== SET binding protein 1 (Setbp1) in Rattus norvegicus [A0A8I6A7F2] ==

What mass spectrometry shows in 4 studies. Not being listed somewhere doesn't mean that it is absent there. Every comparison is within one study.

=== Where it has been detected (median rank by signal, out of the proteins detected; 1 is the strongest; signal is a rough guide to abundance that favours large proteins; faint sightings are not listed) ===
• INS-1E cells — #4800 of 10000 (1 study)
• hippocampus — #5400 of 8500 (2 studies, 4600 to 6100)

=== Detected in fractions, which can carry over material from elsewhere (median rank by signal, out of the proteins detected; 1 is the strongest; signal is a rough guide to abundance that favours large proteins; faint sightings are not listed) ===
• INS-1E cells, nucleus — #1300 of 9300 (1 study)

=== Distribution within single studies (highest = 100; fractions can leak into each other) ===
• fractions of INS-1E cells: nucleus 100, whole 9, membranes 8, cytoplasm 6

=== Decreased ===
• thapsigargin 200 nM (16 h) vs untreated, in rat INS-1E insulinoma cells: 2.2× (n=2)
• thapsigargin 200 nM (24 h) vs untreated, in rat INS-1E insulinoma cells: 2× (n=2)

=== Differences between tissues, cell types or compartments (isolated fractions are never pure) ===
• cytoplasm vs total lysate, in Rattus norvegicus INS-1E cells: 2.2× lower (n=3)
• nucleus vs total lysate, in Rattus norvegicus INS-1E cells: 10× higher (n=3)